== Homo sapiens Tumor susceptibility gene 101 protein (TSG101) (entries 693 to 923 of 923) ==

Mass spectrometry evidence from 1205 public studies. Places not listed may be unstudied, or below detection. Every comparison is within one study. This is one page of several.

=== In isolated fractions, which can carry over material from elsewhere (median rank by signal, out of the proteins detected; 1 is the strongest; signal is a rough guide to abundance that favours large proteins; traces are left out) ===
- HUVEC, extracellular vesicles (Homo sapiens with Zika virus) [no. 66 of 660 (1 study)]
- amniotic fluid, extracellular vesicles [no. 160 of 3400 (3 studies, 130 to 180)]
- IGR37 cells, insoluble secretome fraction [no. 57 of 420 (1 study)]
- HEK293T cells, extracellular vesicles [no. 140 of 2300 (4 studies, 120 to 190)]
- cardiac progenitor cells, extracellular vesicles [no. 89 of 880 (1 study)]
- OMM2.5 cells, extracellular vesicles [no. 130 of 1600 (1 study)]
- Caco-2 cells, extracellular vesicles [no. 130 of 1700 (1 study)]
- MDA-MB-231 cells, extracellular vesicles [no. 140 of 1800 (5 studies, 92 to 610)]
- BxPC-3 cells, extracellular vesicles (Homo sapiens with Rattus norvegicus) [no. 110 of 960 (1 study)]
- K562 cells, lysosomal insoluble fraction [no. 240 of 3600 (1 study)]
- urine, extracellular vesicles [no. 150 of 1100 (11 studies, middle half 64 to 240)]
- H1299 cells, extracellular vesicles [no. 120 of 640 (1 study)]
- virions (Zaire ebolavirus with Homo sapiens) [no. 270 of 3300 (1 study)]
- brain microvascular endothelial cells, extracellular vesicles (Homo sapiens with Escherichia coli) [no. 160 of 1200 (1 study)]
- MCF7 cells, extracellular vesicles [no. 140 of 940 (3 studies, 34 to 560)]
- MCF10A cells, extracellular vesicles [no. 150 of 1000 (3 studies, 62 to 180)]
- MT-2 cells, extracellular vesicles (Homo sapiens with human T-lymphotropic virus 1) [no. 120 of 570 (1 study)]
- AGS cells, extracellular vesicles [no. 210 of 1400 (1 study)]
- PC-3 cells, extracellular vesicles [no. 180 of 1000 (3 studies, 94 to 830)]
- BxPC-3 cells, extracellular vesicles [no. 360 of 3600 (2 studies, 110 to 600)]
- AGS cells, extracellular vesicles (Homo sapiens with Helicobacter pylori) [no. 240 of 1600 (1 study)]
- MOLM-14 cells, extracellular vesicles [no. 320 of 2800 (1 study)]
- A549 cells, late endosomes (Homo sapiens with Influenza A virus) [no. 550 of 7200 (1 study)]
- seminal plasma, extracellular vesicles [no. 180 of 720 (1 study)]
- C91/PL cells, virions (Homo sapiens with Human T-lymphotropic virus 1) [no. 300 of 2100 (1 study)]
- HCT116 cells, extracellular vesicles [no. 290 of 1800 (1 study)]
- brain microvascular endothelial cells, extracellular vesicles [no. 280 of 1500 (1 study)]
- nasal epithelial cells, mucus [no. 440 of 4000 (1 study)]
- LoVo cells, extracellular vesicles [no. 320 of 2000 (1 study)]
- bronchial epithelial cells, mucus [no. 480 of 4000 (1 study)]
- PLB-985 cells, extracellular vesicles (Homo sapiens with Aspergillus fumigatus) [no. 310 of 1500 (1 study)]
- SW480 cells, extracellular vesicles [no. 380 of 2000 (1 study)]
- RL95-2 cells, extracellular vesicles [no. 330 of 1400 (1 study)]
- HT-29 cells, extracellular vesicles [no. 450 of 2300 (1 study)]
- PLB-985 cells, extracellular vesicles [no. 360 of 1400 (1 study)]
- PANC-1 cells, extracellular vesicles [no. 480 of 2500 (1 study)]
- breast fibroblasts, extracellular vesicles [no. 420 of 1900 (1 study)]
- HEK293T cells, lysosomes [no. 530 of 2700 (1 study)]
- Jurkat cells, extracellular vesicles [no. 650 of 4100 (2 studies, 550 to 760)]
- iPSC-derived astrocytes, extracellular vesicles [no. 630 of 3600 (1 study)]
- Expi293F cells, extracellular vesicles [no. 600 of 2900 (1 study)]
- MDA-MB-231 cells, nucleus [no. 770 of 4600 (1 study)]
- iPSC-derived astrocytes, extracellular vesicles (Homo sapiens with JC polyomavirus) [no. 700 of 3600 (1 study)]
- A549 cells, early endosomes (Homo sapiens with Influenza A virus) [no. 1000 of 7400 (1 study)]
- brain white matter, myelin [no. 880 of 4600 (1 study)]
- vascular smooth muscle cells, extracellular vesicles [no. 860 of 3900 (1 study)]
- NB-EBC1 cells, plasma membrane [no. 980 of 5000 (1 study)]
- spinal cord, synaptoneurosomes [no. 1000 of 5500 (1 study)]
- LS1034 cells, culture medium [no. 1100 of 5700 (1 study)]
- K562 cells, lysosomes [no. 870 of 3700 (1 study)]
- SW480 cells, culture medium [no. 1000 of 5100 (1 study)]
- fetal cortex cerebroids, soluble ECM fraction [no. 770 of 2800 (1 study)]
- pancreatic cancer cell lines, culture medium [no. 940 of 4100 (1 study)]
- MDA-MB-468 cells, culture medium [no. 730 of 2400 (1 study)]
- NBL-S cells, plasma membrane [no. 1000 of 4800 (1 study)]
- ascites, extracellular vesicles [no. 830 of 2900 (1 study)]
- ASC52telo cells, extracellular vesicles [no. 950 of 3700 (1 study)]
- iPSC-derived cardiac fibroblast matrix, decellularized extracellular matrix [no. 1200 of 5700 (1 study)]
- colorectal cancer cell lines, culture medium [no. 1000 of 4100 (1 study)]
- neuroblastoma xenograft, plasma membrane [no. 1100 of 4400 (1 study)]
- Huh7 cells, cytoplasm [no. 1200 of 5700 (1 study)]
- SH-SY5Y cells, plasma membrane [no. 1100 of 4600 (1 study)]
- IMR-90 cells, soluble fraction [no. 1400 of 7100 (1 study)]
- retinal pigment epithelium, mitochondria-enriched fraction [no. 1100 of 4100 (1 study)]
- foreskin fibroblasts, cytoplasm [no. 1300 of 5900 (1 study)]
- lung cancer cell lines, culture medium [no. 1100 of 4100 (1 study)]
- engineered vascular tissue, ECM-enriched extract (guanidine) [no. 1600 of 7800 (1 study)]
- cancer-associated fibroblasts, culture medium [no. 1200 of 4100 (1 study)]
- cerebral cortex, microvessels [no. 1500 of 6100 (1 study)]
- fibroblasts, cytosol (Homo sapiens with Murine respirovirus) [no. 1500 of 5900 (1 study)]
- fibroblasts, cytosol [no. 1500 of 6100 (1 study)]
- MDA-MB-231 cells, cytosol [no. 1200 of 4200 (1 study)]
- naive pluripotent stem cells, chromatin [no. 1500 of 5600 (1 study)]
- engineered vascular tissue, soluble extract [no. 1800 of 8100 (1 study)]
- fibroblasts, organelles (Homo sapiens with Murine respirovirus) [no. 1700 of 6700 (1 study)]
- metastatic melanoma tissue, extracellular vesicles [no. 1600 of 6000 (1 study)]
- fibroblasts, organelles [no. 1700 of 6700 (1 study)]

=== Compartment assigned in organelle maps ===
- cytosol [NCI-H1568 cells, NCI-H1975 cells, NCI-H2009 cells, HFFF2 cells, HEK293 cells, SGBS preadipocytes, THP-1 cells, iPSC-CMs]
- cytoplasm [MRC-5 cells, fibroblasts, liver]

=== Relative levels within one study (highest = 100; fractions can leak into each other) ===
- hepatic stellate cells 100, liver sinusoidal endothelial cells 88, Kupffer cells 56, hepatocytes 9
- foreskin fibroblasts 100, embryoid bodies 52, induced pluripotent stem cells 46
- foreskin fibroblasts 100, embryoid bodies 96, embryonic stem cells 46
- BEL-1 cells cell surface 100, KOPN-8 cells cell surface 70, SUP-B15 cells cell surface 67, TOM-1 cells cell surface 50, down to BV-173 cells cell surface 37
- MOLM-13 cells 100, OCI-AML3 cells 91, SET-2 cells 88, UT-7 cells 88, down to PLB-985 cells 41
- TALL-104 cells 100, Jurkat cells 81, TMD5 cells 81, KARPAS-45 cells 79, down to MOLT-14 cells 34
- TT cells 100, COR-L24 cells 91, SU.86.86 cells 44, KYSE-270 cells 33
- foreskin fibroblasts 100, 2102Ep cells 45, embryonic stem cells 41
- iPSC-derived endothelial cells 100, HUVEC 95, induced pluripotent stem cells 32
- SK-N-AS cells 100, Jurkat cells 76, CAL-33 cells 62, HEK293T cells 43
- SNU-387 cells 100, SNU-182 cells 84, HLE cells 69, Hep3B cells 68, down to HuH-1 cells 32
- SK-MEL-147 cells 100, K562 cells 97, SK-MEL-2 cells 90, MCF7 cells 88, down to NCI-H2030 cells 45
- AsPC-1 cells 100, Panc 10.05 cells 79, PANC-1 cells 70, HPAC cells 66, down to MIA PaCa-2 cells 37
- SNU-387 cells 100, SNU-182 cells 86, HLE cells 71, Hep3B cells 69, down to HuH-1 cells 33
- SK-OV-3 cells 100, NIH:OVCAR-3 cells 75, OVSAHO cells 64, ES-2 cells 60, down to A2780 cells 45
- bone marrow reticulocytes 100, reticulocytes 56, red blood cells 23
- fractions of DiFi cells: extracellular vesicles 100, heavy extracellular vesicles 19
- fractions of HEK293T cells: whole 100, microsomes 81, SEC61b-positive ER membrane vesicles 55
- fractions of MDA-MB-231 cells: small extracellular vesicles 100, large extracellular vesicles 15, blebbisomes 13, motile vesicles 12

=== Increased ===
- human A1847 ovarian cancer cells; dBET6-resistant vs parental: 1.5x (n=4)
- human A549 lung carcinoma cells; 4 Gy ionizing radiation vs unirradiated, both control siRNA: 1.6x (n=3)
- extracellular vesicles isolated from human amniotic fluid; term vs second trimester gestation: 2.1x (n=6)
- large extracellular vesicles isolated from blood plasma of healthy adults; 7 days storage vs immediate processing, citrate tube: 15x (n=3)
- human bone marrow reticulocytes vs human circulating reticulocytes isolated from peripheral blood; bone marrow (immature) reticulocytes vs circulating reticulocytes: 1.7x (n=4)
- human Calu-3 cells; SARS-CoV-2 infection (24 h) vs mock: 1.6x (n=3)
- human cerebral organoids derived from stem cells; day 43 vs day 0 of differentiation: 1.4x (n=4)
- human cerebral organoids derived from stem cells; day 70 vs day 0 of differentiation: 1.6x (n=4)
- human cerebral organoids derived from stem cells; day 120 vs day 0 of differentiation: 1.6x (n=4)
- primary chronic lymphocytic leukemia B cells from peripheral blood of patients, cultured ex vivo; 48 h after BCR stimulation vs before stimulation: 1.6x (n=6)
- primary chronic lymphocytic leukemia B cells from peripheral blood of patients, cultured ex vivo; 96 h after BCR stimulation vs before stimulation: 2.1x (n=6)
- 10-week cortical organoids differentiated from human induced pluripotent stem cells vs human induced pluripotent stem cells (UCLiOO017-A-1 line); cortical organoids (IDMA medium) vs undifferentiated iPSCs: 3.1x (n=3)
- 10-week cortical organoids differentiated from human induced pluripotent stem cells vs human induced pluripotent stem cells (UCLiOO017-A-1 line); cortical organoids (BrainPhys medium) vs undifferentiated iPSCs: 2x (n=3)
- embryoid bodies differentiated from human HS980 embryonic stem cells vs human HS980 embryonic stem cells; embryoid body differentiation vs undifferentiated stem cells: 2x (n=3)
- human HEK293 cells; MRPS31 knockout vs wild type: 1.9x (n=4)
- human HEK293T cells; MG132 vs DMSO in cysteine-free medium: 1.9x (n=4)
- induced hepatocytes differentiated from human iPSCs in culture vs human induced pluripotent stem cells; induced hepatocytes vs iPSCs, both control: 1.6x (n=5)
- human hiPSC-derived Ngn2-induced neurons vs human hiPSCs; Ngn2-induced neurons (18 days) vs hiPSCs: 1.7x (n=2)
- H9 human embryonic stem cells differentiating into induced neurons by NGN2 induction; day 2 vs day 0 of neuronal differentiation: 1.4x (n=2)
- H9 human embryonic stem cells differentiating into induced neurons by NGN2 induction; day 4 vs day 0 of neuronal differentiation: 1.6x (n=2)
- H9 human embryonic stem cells differentiating into induced neurons by NGN2 induction; day 6 vs day 0 of neuronal differentiation: 1.6x (n=2)
- H9 human embryonic stem cells differentiating into induced neurons by NGN2 induction; day 8 vs day 0 of neuronal differentiation: 1.7x (n=2); this study has 2 more such comparisons
- human iPSC-derived cardiomyocytes; day 60 vs day 5 of maturation, cTnC D65A mutant: 4.6x (n=3)
- human iPSC-derived endothelial cells vs human induced pluripotent stem cells; iPSC-derived endothelial cells (day 21) vs undifferentiated iPSCs: 3.1x (n=3)
- human induced pluripotent stem cells differentiated into keratinocytes in culture; day 17 of differentiation vs day 0: 1.6x (n=5)
- human KOLF2.1J iPSCs differentiated into neurons in culture; day 7 of neuronal differentiation vs undifferentiated iPSCs: 1.5x (n=5)
- human KOLF2.1J iPSCs differentiated into neurons in culture; day 10 of neuronal differentiation vs undifferentiated iPSCs: 1.8x (n=5)
- human KOLF2.1J iPSCs differentiated into neurons in culture; day 21 of neuronal differentiation vs undifferentiated iPSCs: 1.7x (n=5)
- human KOLF2.1J iPSCs differentiated into neurons in culture; day 28 of neuronal differentiation vs undifferentiated iPSCs: 2x (n=5)
- human NGN3-inducible iPSC-derived neurons (NGN3m line) differentiated in culture; day 5 vs day 0 of doxycycline-induced NGN3 differentiation: 1.6x (n=3)
- human Ff-I01 iPSCs differentiated into hepatocyte-like cells in 2D culture; day 4 of differentiation vs day 0 iPSCs: 1.4x (n=2)
- lysosomes isolated by Lyso-IP from human K562 CRISPRi cells (total lysosomal extract); MYLIP knockdown vs non-targeting control: 2x (n=3)
- lysosomes isolated by Lyso-IP from human K562 CRISPRi cells (total lysosomal extract); ATP6V1E1 knockdown vs non-targeting control: 1.7x (n=3)
- adjacent non-tumour kidney tissue from patients with chromophobe renal cell carcinoma; chromophobe renal cell carcinoma tumour vs adjacent healthy kidney tissue: 1.6x (n=10)
- immortalized human KM155C25 skeletal muscle satellite cells; differentiation day 4 (96 h) vs proliferating myoblasts (day -1): 1.4x (n=3)
- liver tissue from patients with hepatocellular carcinoma; hepatocellular carcinoma tumor vs adjacent non-tumor tissue: 2.1x (n=124)
- formalin-fixed paraffin-embedded liver tissue from patients with hepatocellular carcinoma; lymphocyte-rich hepatocellular carcinoma vs adjacent normal tissue: 1.6x (n=13)
- human LUHMES cells differentiated towards neurons in culture; day 15 of differentiation vs day 0, wild type: 1.7x (n=3)
- human MCF10A cells; TGF-β1 (10 days) vs untreated: 1.4x (n=2)
- human MCF7 breast cancer cells; long-term estrogen-deprived (LTED) vs parental, both serum-starved and unstimulated: 1.7x (n=3)
- human MCF7 breast cancer cells; long-term estrogen-deprived (LTED) cells in their own estrogen-free medium vs parental cells in normal medium: 1.5x (n=3)
- human MCF7 breast cancer cells; long-term estrogen deprivation vs parental regular medium: 1.6x (n=3)
- human MDA-MB-231 breast cancer cells vs human MCF-10A breast epithelial cells; MDA-MB-231 triple-negative breast cancer cells vs non-tumorigenic MCF-10A cells: 1.6x (n=9)
- human MDA-MB-435 cells; CPYPP (10 µM, 24 h) vs untreated: 2.2x (n=2)
- neural progenitor cells differentiated from human induced pluripotent stem cells vs human induced pluripotent stem cells; neural progenitor cells vs pluripotent stem cells: 1.9x (n=6)
- 3D neural stem cell spheroids derived from human SBAD2 iPSCs by neural induction vs human SBAD2 induced pluripotent stem cells; day 21 neural stem cells vs day 0 iPSCs: 1.5x (n=5)
- hSYN1::dTomato-positive cells FACS-sorted from telencephalic organoids grown from human H9 dual reporter stem cells; day 120 vs day 40 in hSYN1::dTomato+ neurons: 1.4x (n=3)
- human ReNcell neural stem cells differentiated into neurons; day 18 vs day 0 of neuronal induction, 2D culture: 1.4x (n=2)
- human pluripotent stem cells differentiating into cerebral organoids; 8 days vs 0 min of differentiation: 1.3x (n=4)
- human SW1222 colorectal cancer cells; hypoxia vs normoxia, both at pH 6.4: 1.5x (n=3)
- culture supernatant of human THP-1 cells; TNF plus cycloheximide (24 h) vs before treatment: quantified only in 24 h (n=4)

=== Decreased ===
- human 22Rv1 prostate cancer cells vs human RWPE-1 benign prostate epithelial cells; 22Rv1 prostate cancer cells vs benign RWPE-1 cells, both in MEM: 2.2x (n=3)
- human 22Rv1 prostate cancer cells expressing CRISPRi; PTGES3 CRISPRi knockdown vs control sgRNA: 2.6x (n=3)
- human A375 melanoma cells; auranofin vs untreated control: 1.5x (n=3)
- primary B cells isolated from human peripheral blood and cultured; EBV infection (28 days) vs uninfected: 1.4x (n=3)
- human bone marrow-derived mesenchymal stromal cells expanded in culture; adipogenic differentiation (14 days) vs undifferentiated: 2x (n=5)
- human neocortex-derived neuroepithelial stem cell cultures; 30 days of differentiation vs undifferentiated stem cells: 1.6x (n=3)
- human neocortex-derived neuroepithelial stem cell cultures; 90 days of differentiation vs undifferentiated stem cells: 1.5x (n=3)
- human HEK293 cells grown on galactose medium; HA-tagged Orf9b expression vs mock, in TOM70 knockdown cells: quantified only in KD mock (n=4)
- human HEK cells with inducible His-tagged AFG3L2; doxycycline-induced AFG3L2 E408Q vs uninduced (DMSO): 1.5x (n=5)
- human imBMEP-A immortalized bone marrow erythroid progenitor cells; day 7 vs day 0 of differentiation: 2.5x (n=8)
- small extracellular vesicles from the supernatant of human iPSC-derived astrocytes; JC polyomavirus infection (day 28) vs mock infection: 1.6x (n=4)
- small extracellular vesicles from the supernatant of human iPSC-derived astrocytes; TNFα and IL-1β stimulation (14 days) vs unstimulated: 2.1x (n=5)
- human Ff-I01 iPSCs differentiated into hepatocyte-like cells in 2D culture; day 17 of differentiation vs day 0 iPSCs: 1.6x (n=2)
- human LM3 hepatocellular carcinoma cells; MALAT1 knockdown vs negative control: 1.5x (n=3)
- extracellular vesicles secreted by human MOLM-14 acute myeloid leukemia cells; 100 nM crenolanib vs DMSO control: 1.8x (n=3)
- extracellular vesicles secreted by human MOLM-14 acute myeloid leukemia cells; 10 nM crenolanib plus 50 nM HPI-1 vs DMSO control: 1.5x (n=3)
- CD14+ monocytes purified from human peripheral blood and cultured 4 h in RPMI with 5% FCS; LPS (100 ng/ml, 4 h) vs unstimulated: 2.8x (n=5)
- human PaTu-8988T pancreatic cancer cells; 5 uM brequinar (24 h) vs DMSO: 1.3x (n=3)
- urine of adult people; CKD stage 3 vs healthy controls: 3.4x (n=6)
- urine of adult people; CKD stage 5 vs healthy controls: 6x (n=6)

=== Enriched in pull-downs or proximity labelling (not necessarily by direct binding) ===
- anti-FLAG pull-downs from human BT-16 atypical teratoid rhabdoid tumor cells; 3xFLAG-AMBRA1 pull-down vs 3xFLAG alone: quantified only in BT16 AMBRA1 (n=5)
- anti-FLAG pull-downs from human CHLA-06 atypical teratoid rhabdoid tumor cells; 3xFLAG-AMBRA1 pull-down vs 3xFLAG alone: quantified only in CHLA06 AMBRA1 (n=5)
- streptavidin pull-downs of biotinylated proteins from human cells expressing APEX constructs; APEX-KCNK3 pull-down vs YFP or empty-vector control: quantified only in APEX-KCNK3 (n=3)
- anti-HA pull-downs from human foreskin fibroblasts infected with Toxoplasma gondii; GRA35-HA pull-down vs untagged control pull-down: 27x (n=4)
- lysosome immunoprecipitates (LysoIP, HA-tagged) from patient-derived glioblastoma stem-like cells vs FLAG-tag control immunoprecipitates from patient-derived glioblastoma stem-like cells; HA lysosome IP vs FLAG control IP, both mepazine-treated: 2.5x (n=4)
- streptavidin pull-downs of biotinylated proteins from human HEK293 DPP9 knockout Flp-In T-REx cells; HA-miniTurboID-DPP9 S730A pull-down vs cells without bait, both with thapsigargin: 6x (n=2)
- streptavidin pull-downs of biotinylated proteins from human Flp-In T-REx 293 cells expressing TurboID fusions; TurboID-TMEM192 vs cytosolic TurboID-NES, both after starvation and replenishment: 3.9x (n=3)
- human 293T cells expressing APEX2 alone or APEX2-tagged ER exit site components; APEX2-SEC13 vs APEX2 alone, in TECPR2 mutant cells: 3.3x (n=4)
- human 293T cells expressing APEX2 alone or APEX2-tagged ER exit site components; APEX2-SEC16A vs APEX2 alone, in TECPR2 mutant cells: 3.2x (n=4)
- human 293T cells expressing APEX2 alone or APEX2-tagged ER exit site components; APEX2-SEC23A vs APEX2 alone, in TECPR2 mutant cells: 2.8x (n=4)
- human 293T cells expressing APEX2 alone or APEX2-tagged ER exit site components; APEX2-SEC23B vs APEX2 alone, in TECPR2 mutant cells: 3.7x (n=4); this study has 4 more such comparisons
- APEX proximity-labelling pull-downs from human HEK293T cells; APEX-p62 pull-down vs APEX alone: 3x (n=5)
- NME1 pull-downs from human HEK293T cell lysate; oligo-pS94-NME1 bait vs unphosphorylated NME1 bait: quantified only in oligo-pS94-NME1 (n=4, technical repeats)
- anti-GFP pull-downs from nuclear extracts of human K562 cells; GFP-LSD1 pull-down vs control pull-down: 2.3x (n=3)
- anti-galectin-9 immunoprecipitates from human monocyte-derived dendritic cells vs anti-IgG isotype control immunoprecipitates from human monocyte-derived dendritic cells; galectin-9 IP vs isotype IgG IP: quantified only in Gal9 IP (n=3)
- GFP-Trap pull-downs from human RPE1-hTERT cells expressing GFP-LEO1; GFP-LEO1 pull-down vs blocked beads, untreated cells: 2.8x (n=4)
- GFP-Trap pull-downs from human RPE1-hTERT cells expressing GFP-LEO1; GFP-LEO1 pull-down vs blocked beads, UV-irradiated cells: 3x (n=4)
- streptavidin pull-downs from human SH-SY5Y cells stably expressing myc-APEX2-CCNF; APEX2-CCNF biotinylation with biotin-phenol vs without biotin-phenol: 3.7x (n=3)
- GFP-UVSSA pull-downs from chromatin-enriched fractions of human U2OS UVSSA-knockout cells expressing GFP-UVSSA vs GFP-Trap pull-downs from chromatin-enriched fractions of human U2OS cells with blocked beads; GFP-UVSSA pull-down vs blocked beads, after UV: 2.9x (n=4)
- streptavidin pull-downs of biotinylated proteins from human U87-MG cells expressing doxycycline-induced MX2 constructs with TurboID; MX2-TurboID fusion vs TurboID released from MX2 (T2A control), no interferon: 2.4x (n=4)
- streptavidin pull-downs of biotinylated proteins from human U87-MG cells expressing doxycycline-induced MX2 constructs with TurboID; MX2-TurboID fusion vs TurboID released from MX2 (T2A control), both infected with HSV-1: 2.3x (n=4)

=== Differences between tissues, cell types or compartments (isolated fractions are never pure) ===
- Homo sapiens; embryonal carcinoma cells vs foreskin fibroblasts: 2.1x lower (n=3)
- Homo sapiens A549 cells; late vs early endosomes, infected without amphotericin B: 2.4x higher (n=3)
- Homo sapiens; primary adipocytes vs stromal vascular fraction: 1.9x lower (n=7)
- Homo sapiens cardiac progenitor cells extracellular vesicles; P2 subpopulation vs unfractionated bulk sEVs: 6x higher (n=4)
- small extracellular vesicles from human cardiac progenitor cell cultures, SEC-separated; P1 vs P2 subpopulation: 16x lower (n=4)
- small extracellular vesicles from human cardiac progenitor cell cultures, SEC-separated; P3 vs P2 subpopulation: 10x lower (n=4)
- Homo sapiens CD4+ T cells; nucleus vs cytosol, resting cells: 5.1x lower (n=3)
- Homo sapiens CD4+ T cells; membrane/organelle fraction vs cytosol, resting cells: 2.8x lower (n=3)
- conditioned medium of human DiFi colorectal cancer cells; exomeres vs extracellular vesicle pellet, 2D culture: quantified only in EV pellet 2D (n=3)
- conditioned medium of human DiFi colorectal cancer cells; supermeres vs extracellular vesicle pellet, 2D culture: quantified only in EV pellet 2D (n=3)
- conditioned medium of human DiFi colorectal cancer cells grown in a 3D hollow-fiber bioreactor; non-vesicular fraction vs small EVs: quantified only in Small EVs (n=4)
- Homo sapiens; embryonic stem cells vs foreskin fibroblasts: 2.4x lower (n=3)
- Homo sapiens; fibroblasts vs iPSCs: 2.1x higher (n=3)
- Homo sapiens; foreskin fibroblasts vs H9 embryonic stem cells: 1.4x higher (n=3)
- Homo sapiens; foreskin fibroblasts vs HS980 embryonic stem cells: 2.1x higher (n=3)
- Homo sapiens foreskin fibroblasts; nuclear vs cytoplasmic fraction, mock-infected: 2.3x lower (n=3)
- Homo sapiens HEK293F cells; nuclear fraction vs cytoplasmic fraction: 1.7x lower (n=4)
- Homo sapiens; hepatic stellate cells vs hepatocytes: 10x higher (n=3)
- Homo sapiens; HepG2 cells vs PH5CH hepatocytes: 1.5x lower (n=3)
- Homo sapiens; HUVECs vs iPSCs: 2.9x higher (n=3)
- Homo sapiens iPSC-derived cortical neurons; neurites vs somata, wild-type ZNF804A: 1.7x higher (n=5)
- extracellular vesicles from conditioned medium of human Jurkat cells; 100,000 g pellet vs 10,000 g pellet: 2.7x higher (n=3)
- Homo sapiens; KURAMOCHI vs NIHOVCAR3 cells: 1.5x lower (n=6)
- Homo sapiens; liver sinusoidal endothelial cells vs hepatocytes: 9.6x higher (n=3)
- Homo sapiens extracellular vesicles; MDA-MB-231 exosomes vs MCF7 exosomes: 3.3x lower (n=4)
- extracellular vesicles from human MDA-MB-231 breast cancer cells; MoVes vs small EVs: 7.7x lower (n=3)
- serum-free conditioned medium of human MRC5 lung fibroblasts; extracellular vesicle fraction vs soluble factor fraction: 8.3x higher (n=5)
- human neural stem cells; nucleus vs whole cell input: 1.6x lower (n=4)
- human neural stem cells; nucleus vs cytosol: 1.8x lower (n=4)
- Homo sapiens; hSYN1::dTomato+ neurons vs SOX2::EGFP+ progenitors at day 40: 1.4x lower (n=3)
- Homo sapiens; stroma vs tumor epithelium: 1.9x lower (n=15)
- Homo sapiens; RKO cells vs iPSCs: 1.4x higher (n=3)
- human SW480 colorectal cancer cells; small extracellular vesicles vs cell lysate: 8.8x higher (n=3)
- human SW480 colorectal cancer cells; large extracellular vesicles vs cell lysate: 6.7x higher (n=3)
- human SW480 colorectal cancer cells; small membrane-bound remnants vs cell lysate: 3.1x higher (n=3)
- human SW620 colorectal cancer cells; small extracellular vesicles vs cell lysate: 12x higher (n=3)
- human SW620 colorectal cancer cells; large extracellular vesicles vs cell lysate: 5.4x higher (n=3)
- human SW620 colorectal cancer cells; small membrane-bound remnants vs cell lysate: 3x higher (n=3)
- Homo sapiens trophectoderm stem cells; extracellular vesicles vs whole cell lysate: 1.9x higher (n=6)

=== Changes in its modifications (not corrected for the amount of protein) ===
- T220 phosphorylation (Q99816): human HaCaT cells; 10% serum (10 min) vs untreated: 2.1x higher (n=4)
- T220 phosphorylation (Q99816): human Jurkat T cells; activation for 18 h vs unstimulated: 1.9x higher (n=3)